PA14_16630, Putative outer membrane protein, OmpA, Pseudomonas aeruginosa

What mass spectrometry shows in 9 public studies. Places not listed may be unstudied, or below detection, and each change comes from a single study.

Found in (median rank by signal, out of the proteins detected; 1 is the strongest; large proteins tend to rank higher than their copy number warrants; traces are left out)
cultured cells; rank 78 of 2500 (8 studies, middle half 57 to 160)
pellicle biofilm; rank 730 of 1800 (1 study)

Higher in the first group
10 h vs 1 h of growth [Pseudomonas aeruginosa PA14 liquid cultures]: 2-fold (n=4)

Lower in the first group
24 h carbon starvation (after nitrogen starvation) vs 48 h nitrogen starvation [Pseudomonas aeruginosa UCBPP-PA14 cells in MOPS minimal medium]: 3.1-fold (n=4)
nutrient-replete growth vs 48 h nitrogen starvation [Pseudomonas aeruginosa UCBPP-PA14 cells in MOPS minimal medium]: 4-fold (n=4)
3 h vs 1 h of growth [Pseudomonas aeruginosa PA14 liquid cultures]: 3.2-fold (n=4)